== LDO16, Lipid droplet organization protein LDO16 in Saccharomyces cerevisiae ==

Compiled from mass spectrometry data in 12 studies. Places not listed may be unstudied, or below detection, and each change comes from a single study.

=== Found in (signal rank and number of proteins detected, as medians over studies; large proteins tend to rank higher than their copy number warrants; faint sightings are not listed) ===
• meiotic cells  #1500 of 2600 (1 study)
• cultured cells  #2400 of 4000 (8 studies, middle half 2100 to 2600)

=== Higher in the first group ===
• 5 h vs 0 h in sporulation medium, in diploid SK1 budding yeast cells: 1.6× (n=3)
• 10 h vs 0 h in sporulation medium, in diploid SK1 budding yeast cells: 2.3× (n=3)
• 2 h glycerol at 37°C vs glucose, wild type, in Saccharomyces cerevisiae BY4741 cells: 1.8× (n=4)
• ethanol vs glucose as carbon source, wild type, in Saccharomyces cerevisiae cells: quantified only in WT ethanol (n=4)

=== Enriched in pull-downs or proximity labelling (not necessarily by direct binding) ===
• DestniID-Odc1 proximity labeling vs empty-vector control, in streptavidin pull-downs of desthiobiotin-labeled proteins from Saccharomyces cerevisiae cells: quantified only in DestniID-Odc1 (n=3)

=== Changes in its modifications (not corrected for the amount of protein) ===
• S133 phosphorylation (P40219): rapamycin for 1 h vs untreated, in npr1 deletion cells, in Saccharomyces cerevisiae cells grown in synthetic dextrose complete medium: 1.5× lower (n=3)